**Chlorocebus sabaeus Nuclear receptor coactivator 5 (NCOA5)**

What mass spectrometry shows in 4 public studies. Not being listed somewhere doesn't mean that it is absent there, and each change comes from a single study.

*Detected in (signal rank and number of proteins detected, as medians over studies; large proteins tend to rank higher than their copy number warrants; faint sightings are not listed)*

  COS-7 cells	rank 1600 of 7900 (1 study)
  Vero E6 cells (Chlorocebus sabaeus with Severe acute respiratory syndrome coronavirus 2)	rank 1500 of 4400 (3 studies, 1300 to 3100)
  Vero E6 cells	rank 2300 of 5100 (2 studies, 1200 to 3300)